**TGGT1_217510 (Inner membrane complex protein 19), Toxoplasma gondii [S7V1I0]**

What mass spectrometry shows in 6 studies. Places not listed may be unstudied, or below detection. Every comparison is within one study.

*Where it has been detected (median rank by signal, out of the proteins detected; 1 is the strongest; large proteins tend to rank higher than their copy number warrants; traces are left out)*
cultured cells: rank 530 of 2600 (1 study)
tachyzoites: rank 780 of 4400 (3 studies, 550 to 940)

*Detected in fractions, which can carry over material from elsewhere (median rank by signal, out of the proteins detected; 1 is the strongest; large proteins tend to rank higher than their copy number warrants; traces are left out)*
tachyzoites, cytoskeleton: rank 270 of 980 (1 study)

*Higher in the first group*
iron depletion (deferoxamine) vs control [Toxoplasma gondii GT1 tachyzoites purified from infected human foreskin fibroblast cultures]: 2.9x (n=3)

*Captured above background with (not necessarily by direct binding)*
TgTEP-TurboID vs wild type, 30 min biotin [streptavidin pull-downs of biotinylated proteins from Toxoplasma gondii RH tachyzoites]: 37x (n=3)